# LOC100382806 (GTP-binding nuclear protein), Zea mays

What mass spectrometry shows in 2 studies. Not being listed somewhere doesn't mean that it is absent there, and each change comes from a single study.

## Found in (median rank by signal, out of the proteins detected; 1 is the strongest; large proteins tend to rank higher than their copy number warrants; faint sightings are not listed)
  embryo	#520 of 1700 (1 study)
  callus	#500 of 1400 (1 study)
  root	#1000 of 2100 (1 study)